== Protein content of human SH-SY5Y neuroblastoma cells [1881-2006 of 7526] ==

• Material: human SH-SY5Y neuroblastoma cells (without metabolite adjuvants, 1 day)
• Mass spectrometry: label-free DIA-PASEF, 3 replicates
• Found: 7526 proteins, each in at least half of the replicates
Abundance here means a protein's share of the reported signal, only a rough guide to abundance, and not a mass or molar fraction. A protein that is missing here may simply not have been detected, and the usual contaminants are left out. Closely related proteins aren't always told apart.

{"rank": 1881, "symbol": "HMGA1", "protein_name": "High mobility group protein HMG-I/HMG-Y", "share (ppm)": 79}
{"rank": 1882, "symbol": "HCCS", "protein_name": "Holocytochrome c-type synthase", "share (ppm)": 79}
{"rank": 1883, "symbol": "PLOD1", "protein_name": "Procollagen-lysine,2-oxoglutarate 5-dioxygenase 1", "share (ppm)": 79}
{"rank": 1884, "symbol": "ACOT2", "protein_name": "Acyl-coenzyme A thioesterase 2, mitochondrial", "share (ppm)": 79}
{"rank": 1885, "symbol": "AGPS", "protein_name": "Alkyldihydroxyacetonephosphate synthase, peroxisomal", "share (ppm)": 79}
{"rank": 1886, "symbol": "PGM2", "protein_name": "Phosphopentomutase", "share (ppm)": 78}
{"rank": 1887, "symbol": "NDUFC2", "protein_name": "NADH dehydrogenase [ubiquinone] 1 subunit C2", "share (ppm)": 78}
{"rank": 1888, "symbol": "MRPL16", "protein_name": "Large ribosomal subunit protein uL16m", "share (ppm)": 78}
{"rank": 1889, "symbol": "SMC4", "protein_name": "Structural maintenance of chromosomes protein 4", "share (ppm)": 78}
{"rank": 1890, "symbol": "TLE3", "protein_name": "Transducin-like enhancer protein 3", "share (ppm)": 78}
{"rank": 1891, "symbol": "MDC1", "protein_name": "Mediator of DNA damage checkpoint protein 1", "share (ppm)": 78}
{"rank": 1892, "symbol": "MTHFD2", "protein_name": "Bifunctional methylenetetrahydrofolate dehydrogenase/cyclohydrolase, mitochondrial", "share (ppm)": 78}
{"rank": 1893, "symbol": "SUPT5H", "protein_name": "Transcription elongation factor SPT5", "share (ppm)": 78}
{"rank": 1894, "symbol": "DDX24", "protein_name": "ATP-dependent RNA helicase DDX24", "share (ppm)": 78}
{"rank": 1895, "symbol": "PHPT1", "protein_name": "14 kDa phosphohistidine phosphatase", "share (ppm)": 78}
{"rank": 1896, "symbol": "CNTN1", "protein_name": "Contactin-1", "share (ppm)": 78}
{"rank": 1897, "symbol": "EXOSC10", "protein_name": "Exosome complex component 10", "share (ppm)": 78}
{"rank": 1898, "symbol": "ATP6V1H", "protein_name": "V-type proton ATPase subunit H", "share (ppm)": 78}
{"rank": 1899, "symbol": "M6PR", "protein_name": "Cation-dependent mannose-6-phosphate receptor", "share (ppm)": 78}
{"rank": 1900, "symbol": "SH3GLB1", "protein_name": "Endophilin-B1", "share (ppm)": 78}
{"rank": 1901, "symbol": "MAP2K6", "protein_name": "Dual specificity mitogen-activated protein kinase kinase 6", "share (ppm)": 78}
{"rank": 1902, "symbol": "ACOT1", "protein_name": "Acyl-coenzyme A thioesterase 1", "share (ppm)": 77}
{"rank": 1903, "symbol": "SUGP2", "protein_name": "SURP and G-patch domain-containing protein 2", "share (ppm)": 77}
{"rank": 1904, "symbol": "SRSF12", "protein_name": "Serine/arginine-rich splicing factor 12", "share (ppm)": 77}
{"rank": 1905, "symbol": "PTPA", "protein_name": "Serine/threonine-protein phosphatase 2A activator", "share (ppm)": 77}
{"rank": 1906, "symbol": "MRPL47", "protein_name": "Large ribosomal subunit protein uL29m", "share (ppm)": 77}
{"rank": 1907, "symbol": "GLUL", "protein_name": "Glutamine synthetase", "share (ppm)": 77}
{"rank": 1908, "symbol": "RPS6KA1", "protein_name": "Ribosomal protein S6 kinase alpha-1", "share (ppm)": 77}
{"rank": 1909, "symbol": "NAA50", "protein_name": "N-alpha-acetyltransferase 50", "share (ppm)": 77}
{"rank": 1910, "symbol": "TBL1X", "protein_name": "F-box-like/WD repeat-containing protein TBL1X", "share (ppm)": 77}
{"rank": 1911, "symbol": "MOB4", "protein_name": "MOB-like protein phocein", "share (ppm)": 77}
{"rank": 1912, "symbol": "NUDT19", "protein_name": "Acyl-coenzyme A diphosphatase NUDT19", "share (ppm)": 77}
{"rank": 1913, "symbol": "TCAF1", "protein_name": "TRPM8 channel-associated factor 1", "share (ppm)": 77}
{"rank": 1914, "symbol": "MTX1", "protein_name": "Metaxin-1", "share (ppm)": 77}
{"rank": 1915, "symbol": "QKI", "protein_name": "KH domain-containing RNA-binding protein QKI", "share (ppm)": 77}
{"rank": 1916, "symbol": "EIF2B4", "protein_name": "Translation initiation factor eIF2B subunit delta", "share (ppm)": 77}
{"rank": 1917, "symbol": "ACSL1", "protein_name": "Long-chain-fatty-acid--CoA ligase 1", "share (ppm)": 77}
{"rank": 1918, "symbol": "MRPL34", "protein_name": "Large ribosomal subunit protein bL34m", "share (ppm)": 77}
{"rank": 1919, "symbol": "CHCHD2", "protein_name": "Coiled-coil-helix-coiled-coil-helix domain-containing protein 2", "share (ppm)": 77}
{"rank": 1920, "symbol": "CLPB", "protein_name": "Mitochondrial disaggregase", "share (ppm)": 77}
{"rank": 1921, "symbol": "RUSF1", "protein_name": "RUS family member 1", "share (ppm)": 77}
{"rank": 1922, "symbol": "P4HA1", "protein_name": "Prolyl 4-hydroxylase subunit alpha-1", "share (ppm)": 77}
{"rank": 1923, "symbol": "SMPD4", "protein_name": "Sphingomyelin phosphodiesterase 4", "share (ppm)": 76}
{"rank": 1924, "symbol": "CUL1", "protein_name": "Cullin-1", "share (ppm)": 76}
{"rank": 1925, "symbol": "LGALS3BP", "protein_name": "Galectin-3-binding protein", "share (ppm)": 76}
{"rank": 1926, "symbol": "PCTP", "protein_name": "Phosphatidylcholine transfer protein", "share (ppm)": 76}
{"rank": 1927, "symbol": "SMARCD2", "protein_name": "SWI/SNF-related matrix-associated actin-dependent regulator of chromatin subfamily D member 2", "share (ppm)": 76}
{"rank": 1928, "symbol": "POLDIP2", "protein_name": "Polymerase delta-interacting protein 2", "share (ppm)": 76}
{"rank": 1929, "symbol": "MRPL4", "protein_name": "Large ribosomal subunit protein uL4m", "share (ppm)": 76}
{"rank": 1930, "symbol": "NUDCD3", "protein_name": "NudC domain-containing protein 3", "share (ppm)": 76}
{"rank": 1931, "symbol": "VIPAS39", "protein_name": "Spermatogenesis-defective protein 39 homolog", "share (ppm)": 76}
{"rank": 1932, "symbol": "AMPD2", "protein_name": "AMP deaminase 2", "share (ppm)": 76}
{"rank": 1933, "symbol": "THOC3", "protein_name": "THO complex subunit 3", "share (ppm)": 76}
{"rank": 1934, "symbol": "AGPAT1", "protein_name": "1-acyl-sn-glycerol-3-phosphate acyltransferase alpha", "share (ppm)": 76}
{"rank": 1935, "symbol": "SYNPO", "protein_name": "Synaptopodin", "share (ppm)": 76}
{"rank": 1936, "symbol": "DNAJC10", "protein_name": "DnaJ homolog subfamily C member 10", "share (ppm)": 76}
{"rank": 1937, "symbol": "BRD4", "protein_name": "Bromodomain-containing protein 4", "share (ppm)": 76}
{"rank": 1938, "symbol": "CKS1B", "protein_name": "Cyclin-dependent kinases regulatory subunit 1", "share (ppm)": 76}
{"rank": 1939, "symbol": "POGLUT3", "protein_name": "Protein O-glucosyltransferase 3", "share (ppm)": 76}
{"rank": 1940, "symbol": "DDAH1", "protein_name": "N(G),N(G)-dimethylarginine dimethylaminohydrolase 1", "share (ppm)": 76}
{"rank": 1941, "symbol": "HUWE1", "protein_name": "E3 ubiquitin-protein ligase HUWE1", "share (ppm)": 76}
{"rank": 1942, "symbol": "COPS5", "protein_name": "COP9 signalosome complex subunit 5", "share (ppm)": 76}
{"rank": 1943, "symbol": "COPS6", "protein_name": "COP9 signalosome complex subunit 6", "share (ppm)": 76}
{"rank": 1944, "symbol": "CTPS2", "protein_name": "CTP synthase 2", "share (ppm)": 76}
{"rank": 1945, "symbol": "AAAS", "protein_name": "Aladin", "share (ppm)": 76}
{"rank": 1946, "symbol": "UBE2Z", "protein_name": "Ubiquitin-conjugating enzyme E2 Z", "share (ppm)": 76}
{"rank": 1947, "symbol": "SLTM", "protein_name": "SAFB-like transcription modulator", "share (ppm)": 76}
{"rank": 1948, "symbol": "AKR7A2", "protein_name": "Aflatoxin B1 aldehyde reductase member 2", "share (ppm)": 76}
{"rank": 1949, "symbol": "CAT", "protein_name": "Catalase", "share (ppm)": 76}
{"rank": 1950, "symbol": "BCKDHA", "protein_name": "2-oxoisovalerate dehydrogenase subunit alpha, mitochondrial", "share (ppm)": 75}
{"rank": 1951, "symbol": "BCAS2", "protein_name": "Pre-mRNA-splicing factor SPF27", "share (ppm)": 75}
{"rank": 1952, "symbol": "POLR1C", "protein_name": "DNA-directed RNA polymerases I and III subunit RPAC1", "share (ppm)": 75}
{"rank": 1953, "symbol": "TP53I3", "protein_name": "Quinone oxidoreductase PIG3", "share (ppm)": 75}
{"rank": 1954, "symbol": "SPTLC1", "protein_name": "Serine palmitoyltransferase 1", "share (ppm)": 75}
{"rank": 1955, "symbol": "RAVER1", "protein_name": "Ribonucleoprotein PTB-binding 1", "share (ppm)": 75}
{"rank": 1956, "symbol": "TTC1", "protein_name": "Tetratricopeptide repeat protein 1", "share (ppm)": 75}
{"rank": 1957, "symbol": "SRPRA", "protein_name": "Signal recognition particle receptor subunit alpha", "share (ppm)": 75}
{"rank": 1958, "symbol": "GNAQ", "protein_name": "Guanine nucleotide-binding protein G(q) subunit alpha", "share (ppm)": 75}
{"rank": 1959, "symbol": "TOR1A", "protein_name": "Torsin-1A", "share (ppm)": 75}
{"rank": 1960, "symbol": "TPP1", "protein_name": "Tripeptidyl-peptidase 1", "share (ppm)": 75}
{"rank": 1961, "symbol": "TAGLN", "protein_name": "Transgelin", "share (ppm)": 75}
{"rank": 1962, "symbol": "SNX3", "protein_name": "Sorting nexin-3", "share (ppm)": 75}
{"rank": 1963, "symbol": "OSBPL8", "protein_name": "Oxysterol-binding protein-related protein 8", "share (ppm)": 75}
{"rank": 1964, "symbol": "COPS7B", "protein_name": "COP9 signalosome complex subunit 7b", "share (ppm)": 75}
{"rank": 1965, "symbol": "RAB4A", "protein_name": "Ras-related protein Rab-4A", "share (ppm)": 75}
{"rank": 1966, "symbol": "CZIB", "protein_name": "CXXC motif containing zinc binding protein", "share (ppm)": 75}
{"rank": 1967, "symbol": "NDUFA5", "protein_name": "NADH dehydrogenase [ubiquinone] 1 alpha subcomplex subunit 5", "share (ppm)": 75}
{"rank": 1968, "symbol": "HSDL2", "protein_name": "Hydroxysteroid dehydrogenase-like protein 2", "share (ppm)": 74}
{"rank": 1969, "symbol": "CACNA2D1", "protein_name": "Voltage-dependent calcium channel subunit alpha-2/delta-1", "share (ppm)": 74}
{"rank": 1970, "symbol": "THOP1", "protein_name": "Thimet oligopeptidase", "share (ppm)": 74}
{"rank": 1971, "symbol": "GALK1", "protein_name": "Galactokinase", "share (ppm)": 74}
{"rank": 1972, "symbol": "STAU1", "protein_name": "Double-stranded RNA-binding protein Staufen homolog 1", "share (ppm)": 74}
{"rank": 1973, "symbol": "CDK6", "protein_name": "Cyclin-dependent kinase 6", "share (ppm)": 74}
{"rank": 1974, "symbol": "AKT1", "protein_name": "RAC-alpha serine/threonine-protein kinase", "share (ppm)": 74}
{"rank": 1975, "symbol": "RPRD1A", "protein_name": "Regulation of nuclear pre-mRNA domain-containing protein 1A", "share (ppm)": 74}
{"rank": 1976, "symbol": "LMCD1", "protein_name": "LIM and cysteine-rich domains protein 1", "share (ppm)": 74}
{"rank": 1977, "symbol": "CMBL", "protein_name": "Carboxymethylenebutenolidase homolog", "share (ppm)": 74}
{"rank": 1978, "symbol": "MRPL9", "protein_name": "Large ribosomal subunit protein bL9m", "share (ppm)": 74}
{"rank": 1979, "symbol": "RUFY3", "protein_name": "Protein RUFY3", "share (ppm)": 74}
{"rank": 1980, "symbol": "PPP3CA", "protein_name": "Protein phosphatase 3 catalytic subunit alpha", "share (ppm)": 74}
{"rank": 1981, "symbol": "ILKAP", "protein_name": "Integrin-linked kinase-associated serine/threonine phosphatase 2C", "share (ppm)": 74}
{"rank": 1982, "symbol": "SEPHS1", "protein_name": "Selenide, water dikinase 1", "share (ppm)": 74}
{"rank": 1983, "symbol": "MRPS12", "protein_name": "Small ribosomal subunit protein uS12m", "share (ppm)": 74}
{"rank": 1984, "symbol": "MYL6B", "protein_name": "Myosin light chain 6B", "share (ppm)": 74}
{"rank": 1985, "symbol": "PLRG1", "protein_name": "Pleiotropic regulator 1", "share (ppm)": 74}
{"rank": 1986, "symbol": "ABHD10", "protein_name": "Palmitoyl-protein thioesterase ABHD10, mitochondrial", "share (ppm)": 74}
{"rank": 1987, "symbol": "COLGALT1", "protein_name": "Procollagen galactosyltransferase 1", "share (ppm)": 74}
{"rank": 1988, "symbol": "PURA", "protein_name": "Transcriptional activator protein Pur-alpha", "share (ppm)": 74}
{"rank": 1989, "symbol": "RAB31", "protein_name": "Ras-related protein Rab-31", "share (ppm)": 74}
{"rank": 1990, "symbol": "ITGA1", "protein_name": "Integrin alpha-1", "share (ppm)": 74}
{"rank": 1991, "symbol": "CTR9", "protein_name": "RNA polymerase-associated protein CTR9 homolog", "share (ppm)": 74}
{"rank": 1992, "symbol": "PRKACB", "protein_name": "cAMP-dependent protein kinase catalytic subunit beta", "share (ppm)": 74}
{"rank": 1993, "symbol": "ABCF2", "protein_name": "ATP-binding cassette sub-family F member 2", "share (ppm)": 73}
{"rank": 1994, "symbol": "FOXK1", "protein_name": "Forkhead box protein K1", "share (ppm)": 73}
{"rank": 1995, "symbol": "REEP5", "protein_name": "Receptor expression-enhancing protein 5", "share (ppm)": 73}
{"rank": 1996, "symbol": "GAMT", "protein_name": "Guanidinoacetate N-methyltransferase", "share (ppm)": 73}
{"rank": 1997, "symbol": "CNPY3", "protein_name": "Protein canopy homolog 3", "share (ppm)": 73}
{"rank": 1998, "symbol": "NOC4L", "protein_name": "Nucleolar complex protein 4 homolog", "share (ppm)": 73}
{"rank": 1999, "symbol": "MBD3", "protein_name": "Methyl-CpG-binding domain protein 3", "share (ppm)": 73}
{"rank": 2000, "symbol": "TOMM34", "protein_name": "Mitochondrial import receptor subunit TOM34", "share (ppm)": 73}
{"rank": 2001, "symbol": "EIF2B5", "protein_name": "Translation initiation factor eIF2B subunit epsilon", "share (ppm)": 73}
{"rank": 2002, "symbol": "ZPR1", "protein_name": "Zinc finger protein ZPR1", "share (ppm)": 73}
{"rank": 2003, "symbol": "CRNKL1", "protein_name": "Crooked neck-like protein 1", "share (ppm)": 73}
{"rank": 2004, "symbol": "TTLL12", "protein_name": "Tubulin--tyrosine ligase-like protein 12", "share (ppm)": 73}
{"rank": 2005, "symbol": "ZMYM2", "protein_name": "Zinc finger MYM-type protein 2", "share (ppm)": 73}
{"rank": 2006, "symbol": "BCAT1", "protein_name": "Branched-chain-amino-acid aminotransferase, cytosolic", "share (ppm)": 73}